**Plasma membrane-enriched proteome of human Ewing sarcoma xenograft tumours grown in mice (1 to 230 of 1846)**

Ewing sarcoma patient-derived and cell line-derived xenograft tumours grown in mice were homogenised. Membranes were floated on sucrose density gradients to enrich the plasma membrane, then digested and quantified with tandem mass tags. The aim was to catalogue surface proteins that might serve as immunotherapy targets. Tumours contain mouse stroma, but the search used only human sequences, so mouse proteins could be assigned to human entries through shared peptides.

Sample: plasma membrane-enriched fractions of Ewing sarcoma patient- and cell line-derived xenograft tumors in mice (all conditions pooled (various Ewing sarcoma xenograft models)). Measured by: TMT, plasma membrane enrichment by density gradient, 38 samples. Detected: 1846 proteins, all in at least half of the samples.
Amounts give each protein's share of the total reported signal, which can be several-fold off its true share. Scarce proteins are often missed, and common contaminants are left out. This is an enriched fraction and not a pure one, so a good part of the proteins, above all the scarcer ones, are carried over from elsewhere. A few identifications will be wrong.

ATP1A1 [P05023]: 12000 ppm, annotated in: cell membrane and basolateral cell membrane; MYH9 [P35579]: 9400 ppm, annotated in: cytoplasm and cytoskeleton; ANXA6 [P08133]: 9100 ppm, annotated in: cytoplasm and melanosome; HSP90AB1 [P08238]: 8200 ppm, annotated in: cytoplasm and melanosome; AHNAK [Q09666]: 7400 ppm, annotated in: nucleus; HSPA8 [P11142]: 6700 ppm, annotated in: cytoplasm and melanosome; HSP90B1 [P14625]: 6500 ppm, annotated in: endoplasmic reticulum and sarcoplasmic reticulum lumen; CANX [P27824]: 6200 ppm, annotated in: endoplasmic reticulum and mitochondrion; VCP [P55072]: 5900 ppm, annotated in: cytoplasm and cytosol; DYNC1H1 [Q14204]: 5900 ppm, annotated in: cytoplasm and cytoskeleton; PKM [P14618]: 5400 ppm, annotated in: cytoplasm and nucleus; HSPA5 [P11021]: 5400 ppm, annotated in: endoplasmic reticulum and melanosome; CTNNA1 [P35221]: 5300 ppm, annotated in: cytoplasm and cytoskeleton; GAPDH [P04406]: 5200 ppm, annotated in: cytoplasm and cytosol; ATP2B4 [P23634]: 5100 ppm, annotated in: cell membrane and cell projection.
MYH10 [P35580]: 5000 ppm, annotated in: cell projection and lamellipodium; ATP2A2 [P16615]: 4700 ppm, annotated in: endoplasmic reticulum and sarcoplasmic reticulum membrane; BASP1 [P80723]: 4600 ppm, annotated in: cell membrane and cell projection; SPTBN1 [Q01082]: 4600 ppm, annotated in: cytoplasm and cytoskeleton; EEF1A1 [P68104]: 4600 ppm, annotated in: cytoplasm and nucleus; LDHA [P00338]: 4500 ppm, annotated in: cytoplasm; CLTC [Q00610]: 4400 ppm, annotated in: cytoplasmic vesicle membrane and membrane; EEF2 [P13639]: 4300 ppm, annotated in: cytoplasm and nucleus; ANXA2 [P07355]: 4300 ppm, annotated in: secreted and extracellular space; ALDOA [P04075]: 4000 ppm, annotated in: cytoplasm and myofibril; YWHAE [P62258]: 3900 ppm, annotated in: nucleus and cytoplasm; SPTAN1 [Q13813]: 3900 ppm, annotated in: cytoplasm and cytoskeleton; ABCC1 [P33527]: 3900 ppm, annotated in: cell membrane and basolateral cell membrane; ACTB [P60709]: 3800 ppm, annotated in: cytoplasm and cytoskeleton; GNAI3 [P08754]: 3800 ppm, annotated in: cytoplasm and cell membrane.
KTN1 [Q86UP2]: 3800 ppm, annotated in: endoplasmic reticulum; P4HB [P07237]: 3800 ppm, annotated in: endoplasmic reticulum and melanosome; EPB41L2 [O43491]: 3800 ppm, annotated in: cytoplasm and cytoskeleton; CTNNB1 [P35222]: 3700 ppm, annotated in: cytoplasm and nucleus; PRKDC [P78527]: 3600 ppm, annotated in: nucleus and nucleolus; HSP90AA1 [P07900]: 3600 ppm, annotated in: nucleus and cytoplasm; SLC3A2 [P08195]: 3600 ppm, annotated in: apical cell membrane and cell membrane; RPN1 [P04843]: 3600 ppm, annotated in: endoplasmic reticulum and melanosome; IPO5 [O00410]: 3500 ppm, annotated in: cytoplasm and nucleus; ENO1 [P06733]: 3500 ppm, annotated in: cytoplasm and cell membrane; HSPD1 [P10809]: 3500 ppm, annotated in: mitochondrion; ATP11C [Q8NB49]: 3500 ppm, annotated in: cell membrane and endoplasmic reticulum; PDIA3 [P30101]: 3400 ppm, annotated in: endoplasmic reticulum and melanosome; FLNA [P21333]: 3400 ppm, annotated in: cytoplasm and cell cortex; FASN [P49327]: 3400 ppm, annotated in: cytoplasm and melanosome.
LDHB [P07195]: 3300 ppm, annotated in: cytoplasm and mitochondrion; CTNND1 [O60716]: 3300 ppm, annotated in: cell junction and adherens junction; PLEC [Q15149]: 3300 ppm, annotated in: cytoplasm and cytoskeleton; MYOF [Q9NZM1]: 3200 ppm, annotated in: cell membrane and nucleus; TUBA1C [Q9BQE3]: 3200 ppm, annotated in: cytoplasm and cytoskeleton; PDIA4 [P13667]: 3200 ppm, annotated in: endoplasmic reticulum and melanosome; ANXA5 [P08758]: 3200 ppm; FLOT2 [Q14254]: 3100 ppm, annotated in: cell membrane and membrane; CKAP4 [Q07065]: 3100 ppm, annotated in: endoplasmic reticulum and cell membrane; TLN1 [Q9Y490]: 3000 ppm, annotated in: cell projection and ruffle membrane; ESYT1 [Q9BSJ8]: 3000 ppm, annotated in: endoplasmic reticulum and cell membrane; PLXNB2 [O15031]: 2900 ppm, annotated in: cell membrane; RPN2 [P04844]: 2900 ppm, annotated in: endoplasmic reticulum; NCL [P19338]: 2800 ppm, annotated in: nucleus and nucleolus; TUBB4B [P68371]: 2800 ppm, annotated in: cytoplasm and cytoskeleton.
ITGB1 [P05556]: 2800 ppm, annotated in: cell membrane and cell projection; CSE1L [P55060]: 2800 ppm, annotated in: cytoplasm and nucleus; TFRC [P02786]: 2800 ppm, annotated in: cell membrane and melanosome; MTDH [Q86UE4]: 2700 ppm, annotated in: endoplasmic reticulum and nucleus; NCAM2 [O15394]: 2600 ppm, annotated in: cell membrane; RAB1B [Q9H0U4]: 2600 ppm, annotated in: cytoplasm and membrane; CACNA2D1 [P54289]: 2400 ppm, annotated in: membrane and cell membrane; BCAP31 [P51572]: 2400 ppm, annotated in: endoplasmic reticulum; CES1 [P23141]: 2400 ppm, annotated in: endoplasmic reticulum and cytoplasm; RAP1B [P61224]: 2400 ppm, annotated in: cell membrane and cytoplasm; XRCC6 [P12956]: 2400 ppm, annotated in: nucleus and chromosome; PTK7 [Q13308]: 2400 ppm, annotated in: membrane and cell junction; CCT8 [P50990]: 2300 ppm, annotated in: cytoplasm and cytoskeleton; CCT2 [P78371]: 2300 ppm, annotated in: cytoplasm; BSG [P35613]: 2300 ppm, annotated in: melanosome and cell membrane.
ANXA1 [P04083]: 2300 ppm, annotated in: nucleus and cytoplasm; ACTN4 [O43707]: 2300 ppm, annotated in: nucleus and cytoplasm; EEF1D [P29692]: 2200 ppm, annotated in: nucleus; RPLP0 [P05388]: 2200 ppm, annotated in: nucleus and cytoplasm; PRKCB [P05771]: 2200 ppm, annotated in: cytoplasm and nucleus; FLOT1 [O75955]: 2200 ppm, annotated in: cell membrane and endosome; CYB5R3 [P00387]: 2100 ppm, annotated in: endoplasmic reticulum and mitochondrion; PDIA6 [Q15084]: 2100 ppm, annotated in: endoplasmic reticulum and cell membrane; GANAB [Q14697]: 2100 ppm, annotated in: endoplasmic reticulum and Golgi; ANO6 [Q4KMQ2]: 2100 ppm, annotated in: cell membrane; DPYSL2 [Q16555]: 2100 ppm, annotated in: cytoplasm and cytosol; CAND1 [Q86VP6]: 2100 ppm, annotated in: cytoplasm and nucleus; CALR [P27797]: 2100 ppm, annotated in: endoplasmic reticulum and cytoplasm; GLG1 [Q92896]: 2100 ppm, annotated in: Golgi and cytoplasm; SLC16A1 [P53985]: 2100 ppm, annotated in: cell membrane and basolateral cell membrane.
EZR [P15311]: 2100 ppm, annotated in: apical cell membrane and cell projection; YWHAZ [P63104]: 2100 ppm, annotated in: cytoplasm and melanosome; ATP1B3 [P54709]: 2000 ppm, annotated in: apical cell membrane and basolateral cell membrane; XPO1 [O14980]: 2000 ppm, annotated in: cytoplasm and nucleus; PHGDH [O43175]: 2000 ppm; RPL13 [P26373]: 2000 ppm, annotated in: cytoplasm; CALM3 [P0DP25]: 2000 ppm, annotated in: cytoplasm and cytoskeleton; UBA1 [P22314]: 1900 ppm, annotated in: cytoplasm and mitochondrion; ENPP1 [P22413]: 1900 ppm, annotated in: cell membrane and basolateral cell membrane; NSF [P46459]: 1900 ppm, annotated in: cytoplasm; KIT [P10721]: 1900 ppm, annotated in: cell membrane and cytoplasm; SLC1A5 [Q15758]: 1900 ppm, annotated in: cell membrane and melanosome; SSB [P05455]: 1900 ppm, annotated in: nucleus; ATP5F1B [P06576]: 1900 ppm, annotated in: mitochondrion; VIM [P08670]: 1900 ppm, annotated in: cytoplasm and cytoskeleton.
GPI [P06744]: 1800 ppm, annotated in: cytoplasm and secreted; CASK [O14936]: 1800 ppm, annotated in: nucleus and cytoplasm; HLA-A [P04439]: 1800 ppm, annotated in: cell membrane and endoplasmic reticulum; XRCC5 [P13010]: 1800 ppm, annotated in: nucleus and nucleolus; SNAP23 [O00161]: 1700 ppm, annotated in: cell membrane and synapse; TMED10 [P49755]: 1700 ppm, annotated in: endoplasmic reticulum and Golgi; IL1RAP [Q9NPH3]: 1700 ppm, annotated in: cell membrane and secreted; PTPRF [P10586]: 1700 ppm, annotated in: membrane; HNRNPK [P61978]: 1700 ppm, annotated in: cytoplasm and nucleus; GCN1 [Q92616]: 1700 ppm, annotated in: cytoplasm; TCP1 [P17987]: 1700 ppm, annotated in: cytoplasm and cytosol; PDCD6IP [Q8WUM4]: 1700 ppm, annotated in: cytoplasm and cytosol; CAD [P27708]: 1700 ppm, annotated in: cytoplasm and nucleus; EPB41 [P11171]: 1600 ppm, annotated in: cytoplasm and cytoskeleton; IQGAP1 [P46940]: 1600 ppm, annotated in: cell membrane and nucleus.
TMEM30A [Q9NV96]: 1600 ppm, annotated in: membrane and cell membrane; HYOU1 [Q9Y4L1]: 1600 ppm, annotated in: endoplasmic reticulum; PARP1 [P09874]: 1600 ppm, annotated in: chromosome and nucleus; MARCKS [P29966]: 1600 ppm, annotated in: cell membrane and cytoplasm; CDC42 [P60953]: 1500 ppm, annotated in: cell membrane and cytoplasm; TUBB [P07437]: 1500 ppm, annotated in: cytoplasm and cytoskeleton; SCRIB [Q14160]: 1500 ppm, annotated in: cell membrane and cell junction; FAT4 [Q6V0I7]: 1500 ppm, annotated in: membrane; LRRC59 [Q96AG4]: 1500 ppm, annotated in: microsome membrane and endoplasmic reticulum; LRP1 [Q07954]: 1500 ppm, annotated in: cell membrane and membrane; GNB1 [P62873]: 1500 ppm; LGALS1 [P09382]: 1500 ppm, annotated in: secreted and extracellular space; PPP2R1A [P30153]: 1500 ppm, annotated in: cytoplasm and nucleus; H2AC20 [Q16777]: 1500 ppm, annotated in: nucleus and chromosome; DDOST [P39656]: 1500 ppm, annotated in: endoplasmic reticulum.
HSPA1B [P0DMV9]: 1500 ppm, annotated in: cytoplasm and cytoskeleton; CCT7 [Q99832]: 1400 ppm, annotated in: cytoplasm; ZMPSTE24 [O75844]: 1400 ppm, annotated in: endoplasmic reticulum and nucleus; PTMA [P06454]: 1400 ppm, annotated in: nucleus; TKT [P29401]: 1400 ppm; ALCAM [Q13740]: 1400 ppm, annotated in: cell membrane and cell projection; CCT3 [P49368]: 1400 ppm, annotated in: cytoplasm; SND1 [Q7KZF4]: 1400 ppm, annotated in: cytoplasm and nucleus; STT3A [P46977]: 1400 ppm, annotated in: endoplasmic reticulum; POR [P16435]: 1400 ppm, annotated in: endoplasmic reticulum; ATP13A1 [Q9HD20]: 1400 ppm, annotated in: endoplasmic reticulum; SERPINH1 [P50454]: 1400 ppm, annotated in: endoplasmic reticulum; STIP1 [P31948]: 1400 ppm, annotated in: cytoplasm and nucleus; OSBPL8 [Q9BZF1]: 1400 ppm, annotated in: endoplasmic reticulum and nucleus; STEAP2 [Q8NFT2]: 1400 ppm, annotated in: endosome membrane and cell membrane.
STMN1 [P16949]: 1300 ppm, annotated in: cytoplasm and cytoskeleton; TPM4 [P67936]: 1300 ppm, annotated in: cytoplasm and cytoskeleton; CDH11 [P55287]: 1300 ppm, annotated in: cell membrane; CYP4F22 [Q6NT55]: 1300 ppm, annotated in: endoplasmic reticulum and microsome membrane; STXBP3 [O00186]: 1300 ppm, annotated in: cytoplasm and cytosol; PPIB [P23284]: 1300 ppm, annotated in: virion and endoplasmic reticulum; CALU [O43852]: 1300 ppm, annotated in: endoplasmic reticulum and Golgi; CAV1 [Q03135]: 1300 ppm, annotated in: Golgi and cell membrane; RAB10 [P61026]: 1300 ppm, annotated in: cytoplasmic vesicle membrane and Golgi; LMAN1 [P49257]: 1300 ppm, annotated in: endoplasmic reticulum and Golgi; PGAM1 [P18669]: 1300 ppm; GNAI2 [P04899]: 1300 ppm, annotated in: cytoplasm and cytoskeleton; HSPH1 [Q92598]: 1300 ppm, annotated in: cytoplasm; CFL1 [P23528]: 1300 ppm, annotated in: nucleus and cytoplasm; EIF4A1 [P60842]: 1300 ppm, annotated in: cytoplasm and perinuclear region.
KPNB1 [Q14974]: 1300 ppm, annotated in: cytoplasm and nucleus; RPL3 [P39023]: 1300 ppm, annotated in: nucleus and nucleolus; NOMO2 [Q5JPE7]: 1300 ppm, annotated in: endoplasmic reticulum; JAK1 [P23458]: 1300 ppm, annotated in: endomembrane system; STOM [P27105]: 1300 ppm, annotated in: cell membrane and cytoplasm; HSD17B12 [Q53GQ0]: 1300 ppm, annotated in: endoplasmic reticulum; ATP5F1A [P25705]: 1300 ppm, annotated in: mitochondrion and cell membrane; RRBP1 [Q9P2E9]: 1300 ppm, annotated in: endoplasmic reticulum; RPL17 [P18621]: 1300 ppm, annotated in: cytoplasm; ADGRE5 [P48960]: 1300 ppm, annotated in: cell membrane and secreted; RHOA [P61586]: 1300 ppm, annotated in: cell membrane and cytoplasm; ITGAV [P06756]: 1200 ppm, annotated in: cell membrane and cell junction; VDAC1 [P21796]: 1200 ppm, annotated in: mitochondrion and cell membrane; H1-4 [P10412]: 1200 ppm, annotated in: nucleus and chromosome; KRT8 [P05787]: 1200 ppm, annotated in: cytoplasm and nucleus.
RAP2B [P61225]: 1200 ppm, annotated in: recycling endosome membrane; CCT4 [P50991]: 1200 ppm, annotated in: cytoplasm and melanosome; SLC25A5 [P05141]: 1200 ppm, annotated in: mitochondrion and membrane; SLC12A7 [Q9Y666]: 1200 ppm, annotated in: cell membrane; EPHA4 [P54764]: 1200 ppm, annotated in: cell membrane and cell projection; RHOG [P84095]: 1200 ppm, annotated in: cell membrane; DHX9 [Q08211]: 1200 ppm, annotated in: nucleus and nucleoplasm; PFN1 [P07737]: 1200 ppm, annotated in: cytoplasm and cytoskeleton; ATL3 [Q6DD88]: 1200 ppm, annotated in: endoplasmic reticulum; STXBP2 [Q15833]: 1200 ppm; YWHAH [Q04917]: 1200 ppm; YWHAG [P61981]: 1200 ppm, annotated in: cytoplasm and cytosol; FAF2 [Q96CS3]: 1200 ppm, annotated in: cytoplasm and lipid droplet; PRKAR2A [P13861]: 1200 ppm, annotated in: cytoplasm and cell membrane; ABHD6 [Q9BV23]: 1100 ppm, annotated in: late endosome membrane and lysosome.
PPA1 [Q15181]: 1100 ppm, annotated in: cytoplasm; SLC1A4 [P43007]: 1100 ppm, annotated in: membrane and melanosome; RPL12 [P30050]: 1100 ppm, annotated in: cytoplasm; PAICS [P22234]: 1100 ppm; EPHB3 [P54753]: 1100 ppm, annotated in: cell membrane and cell projection; ERLIN2 [O94905]: 1100 ppm, annotated in: endoplasmic reticulum; EIF3A [Q14152]: 1100 ppm, annotated in: cytoplasm; RALA [P11233]: 1100 ppm, annotated in: cell membrane and cleavage furrow; COPB1 [P53618]: 1100 ppm, annotated in: cytoplasm and Golgi; ABCC4 [O15439]: 1100 ppm, annotated in: basolateral cell membrane and apical cell membrane; H4C1 [P62805]: 1100 ppm, annotated in: nucleus and chromosome; ENG [P17813]: 1100 ppm, annotated in: cell membrane; VAPA [Q9P0L0]: 1100 ppm, annotated in: endoplasmic reticulum and cell membrane; MIA3 [Q5JRA6]: 1100 ppm, annotated in: endoplasmic reticulum; MTHFD1 [P11586]: 1100 ppm, annotated in: cytoplasm.
PPIA [P62937]: 1100 ppm, annotated in: cytoplasm and secreted; STEAP1 [Q9UHE8]: 1100 ppm, annotated in: endosome membrane and cell membrane; CCT5 [P48643]: 1100 ppm, annotated in: cytoplasm and cytoskeleton; RPL6 [Q02878]: 1100 ppm, annotated in: cytoplasm and cytosol; CCT6A [P40227]: 1100 ppm, annotated in: cytoplasm; TMEM43 [Q9BTV4]: 1100 ppm, annotated in: endoplasmic reticulum and nucleus; LRRC8A [Q8IWT6]: 1100 ppm, annotated in: cell membrane and lysosome; SLC7A5 [Q01650]: 1100 ppm, annotated in: apical cell membrane and cell membrane; ILVBL [A1L0T0]: 1100 ppm, annotated in: endoplasmic reticulum; SLC29A1 [Q99808]: 1100 ppm, annotated in: basolateral cell membrane and apical cell membrane; YWHAQ [P27348]: 1100 ppm, annotated in: cytoplasm; CNNM4 [Q6P4Q7]: 1100 ppm, annotated in: cell membrane; SCARB2 [Q14108]: 1100 ppm, annotated in: lysosome; EFNB1 [P98172]: 1100 ppm, annotated in: cell membrane and membrane raft; HM13 [Q8TCT9]: 1100 ppm, annotated in: endoplasmic reticulum and membrane.
CLGN [O14967]: 1100 ppm, annotated in: endoplasmic reticulum; TUFM [P49411]: 1100 ppm, annotated in: mitochondrion; RAB7A [P51149]: 1000 ppm, annotated in: cytoplasmic vesicle and phagosome membrane; PRDX6 [P30041]: 1000 ppm, annotated in: cytoplasm and lysosome; AHSA1 [O95433]: 1000 ppm, annotated in: cytoplasm and cytosol.

Plasma membrane transporters rank highly, led by the Na+/K+-ATPase alpha-1 subunit (ATP1A1), along with calcium pumps ATP2B4 and ATP2B1, the amino acid transporter chain SLC3A2 and the drug efflux pump ABCC1. Adherens junction proteins also appear, including alpha-, beta- and delta-catenins. ER chaperones such as endoplasmin, calnexin, BiP and protein disulfide-isomerases are also abundant, so this is an enriched membrane fraction rather than pure plasma membrane. The 38 replicates come from only 19 xenograft models, so they are not all independent tumours.